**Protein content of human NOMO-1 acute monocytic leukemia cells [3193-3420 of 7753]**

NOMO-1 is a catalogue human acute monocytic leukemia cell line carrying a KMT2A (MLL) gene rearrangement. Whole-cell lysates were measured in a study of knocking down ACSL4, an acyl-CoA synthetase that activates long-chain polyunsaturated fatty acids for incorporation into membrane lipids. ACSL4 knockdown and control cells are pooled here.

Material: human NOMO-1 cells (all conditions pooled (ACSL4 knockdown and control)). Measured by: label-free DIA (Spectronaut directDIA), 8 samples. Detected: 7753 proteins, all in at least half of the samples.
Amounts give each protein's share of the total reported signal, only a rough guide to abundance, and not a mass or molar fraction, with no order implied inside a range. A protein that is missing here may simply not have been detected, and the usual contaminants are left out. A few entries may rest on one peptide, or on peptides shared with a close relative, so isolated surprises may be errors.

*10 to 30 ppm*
ACTR10 (Actin-related protein 10) [Q9NZ32]; ADPRS (ADP-ribosylhydrolase ARH3) [Q9NX46]; AK4 (Adenylate kinase 4, mitochondrial) [P27144]; ALDH1A2 (Retinal dehydrogenase 2) [O94788]; ALG1 (Chitobiosyldiphosphodolichol beta-mannosyltransferase) [Q9BT22]; ANAPC7 (Anaphase-promoting complex subunit 7) [Q9UJX3]; ANLN (Anillin) [Q9NQW6]; APAF1 (Apoptotic protease-activating factor 1) [O14727]; ARFGAP3 (ADP-ribosylation factor GTPase-activating protein 3) [Q9NP61]; ARFIP1 (Arfaptin-1) [P53367]; ARHGAP19 (Rho GTPase-activating protein 19) [Q14CB8]; ARID2 (AT-rich interactive domain-containing protein 2) [Q68CP9]; ARID3A (AT-rich interactive domain-containing protein 3A) [Q99856].
ARIH2 (E3 ubiquitin-protein ligase ARIH2) [O95376]; ARL6IP1 (ADP-ribosylation factor-like protein 6-interacting protein 1) [Q15041]; ARMT1 (Damage-control phosphatase ARMT1) [Q9H993]; ASMTL (Probable bifunctional dTTP/UTP pyrophosphatase/methyltransferase protein) [O95671]; ATG4B (Cysteine protease ATG4B) [Q9Y4P1]; ATP2B1 (Plasma membrane calcium-transporting ATPase 1) [P20020]; ATP2B4 (Plasma membrane calcium-transporting ATPase 4) [P23634]; B3GALNT1 (UDP-GalNAc:beta-1,3-N-acetylgalactosaminyltransferase 1) [O75752]; BAZ2A (Bromodomain adjacent to zinc finger domain protein 2A) [Q9UIF9]; BCKDHB (2-oxoisovalerate dehydrogenase subunit beta, mitochondrial) [P21953]; BCL2 (Apoptosis regulator Bcl-2) [P10415]; BRAT1 (Integrator complex assembly factor BRAT1) [Q6PJG6]; BUB1 (Mitotic checkpoint serine/threonine-protein kinase BUB1) [O43683].
BUD13 (BUD13 homolog) [Q9BRD0]; CALM1/CALM2/CALM3 (Calmodulin-1) [P0DP23]; CARD9 (Caspase recruitment domain-containing protein 9) [Q9H257]; CBR4 (3-oxoacyl-[acyl-carrier-protein] reductase) [Q8N4T8]; CCDC25 (Coiled-coil domain-containing protein 25) [Q86WR0]; CCDC97 (Coiled-coil domain-containing protein 97) [Q96F63]; CDC16 (Cell division cycle protein 16 homolog) [Q13042]; CDK12 (Cyclin-dependent kinase 12) [Q9NYV4]; CELF1 (CUGBP Elav-like family member 1) [Q92879]; CENPB (Major centromere autoantigen B) [P07199]; CFAP184 (Cilia- and flagella-associated protein 184) [Q2M329]; CHURC1 (Protein Churchill) [Q8WUH1]; CIP2A (Protein CIP2A) [Q8TCG1].
COA7 (Cytochrome c oxidase assembly factor 7) [Q96BR5]; COMMD4 (COMM domain-containing protein 4) [Q9H0A8]; COQ5 (2-methoxy-6-polyprenyl-1,4-benzoquinol methylase, mitochondrial) [Q5HYK3]; COQ8A (Atypical kinase COQ8A, mitochondrial) [Q8NI60]; COX15 (Heme A synthase COX15) [Q7KZN9]; CRNKL1 (Crooked neck-like protein 1) [Q9BZJ0]; CSMD3 (CUB and sushi domain-containing protein 3) [Q7Z407]; CTU1 (Cytoplasmic tRNA 2-thiolation protein 1) [Q7Z7A3]; CWC25 (Pre-mRNA-splicing factor CWC25 homolog) [Q9NXE8]; DBT (Lipoamide acyltransferase component of branched-chain alpha-keto acid dehydrogenase complex, mitochondrial) [P11182]; DCAF1 (DDB1- and CUL4-associated factor 1) [Q9Y4B6]; DEF6 (Differentially expressed in FDCP 6 homolog) [Q9H4E7]; DHX33 (ATP-dependent RNA helicase DHX33) [Q9H6R0].
DNAAF10 (Dynein axonemal assembly factor 10) [Q96MX6]; DPP9 (Dipeptidyl peptidase 9) [Q86TI2]; DPY19L1 (Protein C-mannosyl-transferase DPY19L1) [Q2PZI1]; DYNC1LI2 (Cytoplasmic dynein 1 light intermediate chain 2) [O43237]; EIF2B2 (Translation initiation factor eIF2B subunit beta) [P49770]; ELOVL5 (Very long chain fatty acid elongase 5) [Q9NYP7]; EML2 (Echinoderm microtubule-associated protein-like 2) [O95834]; ENSEMBL:ENSBTAP00000013050 (taurus) hypothetical protein); EPB41 (Protein 4.1) [P11171]; EPM2A (Laforin, isoform 9) [B3EWF7]; EPN1 (Epsin-1) [Q9Y6I3]; ETFDH (Electron transfer flavoprotein-ubiquinone oxidoreductase, mitochondrial) [Q16134]; EXOC2 (Exocyst complex component 2) [Q96KP1].
FAM107B (Protein FAM107B) [Q9H098]; FAM204A (Protein FAM204A) [Q9H8W3]; FAM32A (Protein FAM32A) [Q9Y421]; FANCD2 (Fanconi anemia group D2 protein) [Q9BXW9]; FARS2 (Phenylalanine--tRNA ligase, mitochondrial) [O95363]; FBXO3 (F-box only protein 3) [Q9UK99]; FHOD1 (FH1/FH2 domain-containing protein 1) [Q9Y613]; FLAD1 (FAD synthase) [Q8NFF5]; FNDC1 (Fibronectin type III domain-containing protein 1) [Q4ZHG4]; FNDC3B (Fibronectin type III domain-containing protein 3B) [Q53EP0]; FTO (Alpha-ketoglutarate-dependent dioxygenase FTO) [Q9C0B1]; FYTTD1 (UAP56-interacting factor) [Q96QD9]; GABPA (GA-binding protein alpha chain) [Q06546].
GGT1 (Glutathione hydrolase 1 proenzyme) [P19440]; GLMN (Glomulin) [Q92990]; GNAQ (Guanine nucleotide-binding protein G(q) subunit alpha) [P50148]; GOLGA3 (Golgin subfamily A member 3) [Q08378]; GOLPH3L (Golgi phosphoprotein 3-like) [Q9H4A5]; GPD1L (Glycerol-3-phosphate dehydrogenase 1-like protein) [Q8N335]; GTF2E2 (Transcription initiation factor IIE subunit beta) [P29084]; GUK1 (Guanylate kinase) [Q16774]; H3C1 (Histone H3.1) [P68431]; IGBP1 (Immunoglobulin-binding protein 1) [P78318]; IMP3 (U3 small nucleolar ribonucleoprotein protein IMP3) [Q9NV31]; INTS13 (Integrator complex subunit 13) [Q9NVM9]; INTS8 (Integrator complex subunit 8) [Q75QN2].
IRAK1 (Interleukin-1 receptor-associated kinase 1) [P51617]; IVD (Isovaleryl-CoA dehydrogenase, mitochondrial) [P26440]; KBTBD11 (Kelch repeat and BTB domain-containing protein 11) [O94819]; KDSR (3-ketodihydrosphingosine reductase) [Q06136]; KGD4 (Alpha-ketoglutarate dehydrogenase component 4) [P82909]; KIF3A (Kinesin-like protein KIF3A) [Q9Y496]; KLC1 (Kinesin light chain 1) [Q07866]; LAPTM5 (Lysosomal-associated transmembrane protein 5) [Q13571]; LCMT1 (Leucine carboxyl methyltransferase 1) [Q9UIC8]; LMAN2L (VIP36-like protein) [Q9H0V9]; LONP2 (Lon protease homolog 2, peroxisomal) [Q86WA8]; LRCH3 (DISP complex protein LRCH3) [Q96II8]; LRRFIP2 (Leucine-rich repeat flightless-interacting protein 2) [Q9Y608].
MAN2A1 (Alpha-mannosidase 2) [Q16706]; MAPKAPK3 (MAP kinase-activated protein kinase 3) [Q16644]; MARK2 (Serine/threonine-protein kinase MARK2) [Q7KZI7]; MED14 (Mediator of RNA polymerase II transcription subunit 14) [O60244]; METTL13 (eEF1A lysine and N-terminal methyltransferase) [Q8N6R0]; METTL5 (rRNA N(6)-adenosine-methyltransferase METTL5) [Q9NRN9]; MFN1 (Mitofusin-1) [Q8IWA4]; MICAL1 ([F-actin]-monooxygenase MICAL1) [Q8TDZ2]; MMAB (Corrinoid adenosyltransferase MMAB) [Q96EY8]; MMTAG2 (Multiple myeloma tumor-associated protein 2) [Q9BU76]; MRM2 (rRNA methyltransferase 2, mitochondrial) [Q9UI43]; MRPL33 (Large ribosomal subunit protein bL33m) [O75394]; MRPL35 (Large ribosomal subunit protein bL35m) [Q9NZE8].
MRPS11 (Small ribosomal subunit protein uS11m) [P82912]; MT-ND2 (NADH-ubiquinone oxidoreductase chain 2) [P03891]; MTG2 (Mitochondrial ribosome-associated GTPase 2) [Q9H4K7]; MVP (Major vault protein) [Q14764]; NAA30 (N-alpha-acetyltransferase 30) [Q147X3]; NDUFB7 (NADH dehydrogenase [ubiquinone] 1 beta subcomplex subunit 7) [P17568]; NDUFS4 (NADH dehydrogenase [ubiquinone] iron-sulfur protein 4, mitochondrial) [O43181]; NDUFV2 (NADH dehydrogenase [ubiquinone] flavoprotein 2, mitochondrial) [P19404]; NELFCD (Negative elongation factor C/D) [Q8IXH7]; NFS1 (Cysteine desulfurase) [Q9Y697]; NFYC (Nuclear transcription factor Y subunit gamma) [Q13952]; NME3 (Nucleoside diphosphate kinase 3) [Q13232]; NOL7 (U3 small nucleolar RNA-associated protein NOL7) [Q9UMY1].
NOP16 (Nucleolar protein 16) [Q9Y3C1]; NOP9 (Nucleolar protein 9) [Q86U38]; NRGN (Neurogranin) [Q92686]; NSD3 (Histone-lysine N-methyltransferase NSD3) [Q9BZ95]; NUBP2 (Cytosolic Fe-S cluster assembly factor NUBP2) [Q9Y5Y2]; PARL (Presenilin-associated rhomboid-like protein, mitochondrial) [Q9H300]; PCF11 (Pre-mRNA cleavage complex 2 protein Pcf11) [O94913]; PCLAF (PCNA-associated factor) [Q15004]; PCM1 (Pericentriolar material 1 protein) [Q15154]; PCYT1A (Choline-phosphate cytidylyltransferase A) [P49585]; PDLIM5 (PDZ and LIM domain protein 5) [Q96HC4]; PGGT1B (Geranylgeranyl transferase type-1 subunit beta) [P53609]; PGM3 (Phosphoacetylglucosamine mutase) [O95394].
PHC2 (Polyhomeotic-like protein 2) [Q8IXK0]; PHF23 (PHD finger protein 23) [Q9BUL5]; PIGK (GPI-anchor transamidase) [Q92643]; PLGRKT (Plasminogen receptor (KT)) [Q9HBL7]; POLR3A (DNA-directed RNA polymerase III subunit RPC1) [O14802]; POLR3C (DNA-directed RNA polymerase III subunit RPC3) [Q9BUI4]; PPP2R2D (Serine/threonine-protein phosphatase 2A 55 kDa regulatory subunit B delta isoform) [Q66LE6]; PPP2R5E (Serine/threonine-protein phosphatase 2A 56 kDa regulatory subunit epsilon isoform) [Q16537]; PRAM1 (PML-RARA-regulated adapter molecule 1) [Q96QH2]; PRKCI (Protein kinase C iota type) [P41743]; PRKRIP1 (PRKR-interacting protein 1) [Q9H875]; PRRC1 (Protein PRRC1) [Q96M27]; PRRC2B (Protein PRRC2B) [Q5JSZ5].
PSMG3 (Proteasome assembly chaperone 3) [Q9BT73]; PSPH (Phosphoserine phosphatase) [P78330]; PURB (Transcriptional regulator protein Pur-beta) [Q96QR8]; RAB35 (Ras-related protein Rab-35) [Q15286]; RASA2 (Ras GTPase-activating protein 2) [Q15283]; RBM19 (Probable RNA-binding protein 19) [Q9Y4C8]; RBM7 (RNA-binding protein 7) [Q9Y580]; RCE1 (CAAX prenyl protease 2) [Q9Y256]; REXO2 (Oligoribonuclease, mitochondrial) [Q9Y3B8]; RFTN1 (Raftlin) [Q14699]; RNASET2 (Ribonuclease T2) [O00584]; RNF168 (E3 ubiquitin-protein ligase RNF168) [Q8IYW5]; RPL36AL (Ribosomal protein eL42-like) [Q969Q0].
RPP25L (Ribonuclease P protein subunit p25-like protein) [Q8N5L8]; RTN4IP1 (NAD(P)H oxidoreductase RTN4IP1, mitochondrial) [Q8WWV3]; S100A11 (Protein S100-A11) [P31949]; SCARB1 (Scavenger receptor class B member 1) [Q8WTV0]; SCML2 (Sex comb on midleg-like protein 2) [Q9UQR0]; SCYL1 (N-terminal kinase-like protein) [Q96KG9]; SDCBP (Syntenin-1) [O00560]; SEPHS2 (Selenide, water dikinase 2) [Q99611]; SGTA (Small glutamine-rich tetratricopeptide repeat-containing protein alpha) [O43765]; SIRT2 (NAD-dependent protein deacetylase sirtuin-2) [Q8IXJ6]; SLC19A1 (Reduced folate transporter) [P41440]; SLC25A32 (Solute carrier family 25 member 32) [Q9H2D1]; SLC33A1 (Acetyl-coenzyme A transporter 1) [O00400].
SLC44A1 (Choline transporter-like protein 1) [Q8WWI5]; SMYD5 (Protein-lysine N-trimethyltransferase SMYD5) [Q6GMV2]; SNIP1 (Smad nuclear-interacting protein 1) [Q8TAD8]; SNX9 (Sorting nexin-9) [Q9Y5X1]; SP140L (Nuclear body protein SP140-like protein) [Q9H930]; SPG21 (Maspardin) [Q9NZD8]; STRN4 (Striatin-4) [Q9NRL3]; STX12 (Syntaxin-12) [Q86Y82]; SUPT4H1 (Transcription elongation factor SPT4) [P63272]; TASOR (Protein TASOR) [Q9UK61]; TDP2 (Tyrosyl-DNA phosphodiesterase 2) [O95551]; THOC5 (THO complex subunit 5) [Q13769]; TMEM256 (Transmembrane protein 256) [Q8N2U0].
TMOD3 (Tropomodulin-3) [Q9NYL9]; TNFAIP8L2 (Tumor necrosis factor alpha-induced protein 8-like protein 2) [Q6P589]; TP53BP1 (TP53-binding protein 1) [Q12888]; TPX2 (Targeting protein for Xklp2) [Q9ULW0]; TRAPPC11 (Trafficking protein particle complex subunit 11) [Q7Z392]; TTC27 (Tetratricopeptide repeat protein 27) [Q6P3X3]; TTF2 (Transcription termination factor 2) [Q9UNY4]; TXNDC11 (Thioredoxin domain-containing protein 11) [Q6PKC3]; TXNDC9 (Thioredoxin domain-containing protein 9) [O14530]; UBE2Q2 (Ubiquitin-conjugating enzyme E2 Q2) [Q8WVN8]; UBE2Z (Ubiquitin-conjugating enzyme E2 Z) [Q9H832]; UBR7 (Putative E3 ubiquitin-protein ligase UBR7) [Q8N806]; UNC13D (Protein unc-13 homolog D) [Q70J99].
UNG (Uracil-DNA glycosylase) [P13051]; UPF3B (Regulator of nonsense transcripts 3B) [Q9BZI7]; UQCC1 (Ubiquinol-cytochrome c reductase complex assembly factor 1) [Q9NVA1]; UQCC2 (Ubiquinol-cytochrome c reductase complex assembly factor 2) [Q9BRT2]; URB2 (Unhealthy ribosome biogenesis protein 2 homolog) [Q14146]; UTP18 (U3 small nucleolar RNA-associated protein 18 homolog) [Q9Y5J1]; UTP20 (Small subunit processome component 20 homolog) [O75691]; UTP25 (U3 small nucleolar RNA-associated protein 25 homolog) [Q68CQ4]; VPS16 (Vacuolar protein sorting-associated protein 16 homolog) [Q9H269]; WASH3P/WASH2P (Putative WAS protein family homolog 3) [C4AMC7]; WASHC2A (WASH complex subunit 2A) [Q641Q2]; WDR44 (WD repeat-containing protein 44) [Q5JSH3]; WDR91 (WD repeat-containing protein 91) [A4D1P6].
WIPI2 (WD repeat domain phosphoinositide-interacting protein 2) [Q9Y4P8]; ZC3H13 (Zinc finger CCCH domain-containing protein 13) [Q5T200]; ZDHHC20 (Palmitoyltransferase ZDHHC20) [Q5W0Z9]; ZFAND1 (AN1-type zinc finger protein 1) [Q8TCF1]; ZFAND3 (AN1-type zinc finger protein 3) [Q9H8U3]; ZMYM2 (Zinc finger MYM-type protein 2) [Q9UBW7]; ZNF706 (Zinc finger protein 706) [Q9Y5V0].